LOC100808966 – LysM domain-containing protein in Glycine max [I1JZ72]

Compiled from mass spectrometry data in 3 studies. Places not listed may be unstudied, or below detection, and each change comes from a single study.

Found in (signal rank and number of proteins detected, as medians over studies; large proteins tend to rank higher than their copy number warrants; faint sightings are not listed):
• alternative protein food: #690 of 4300 (1 study)
• seed: #740 of 3500 (1 study)
• root: #1200 of 5500 (1 study)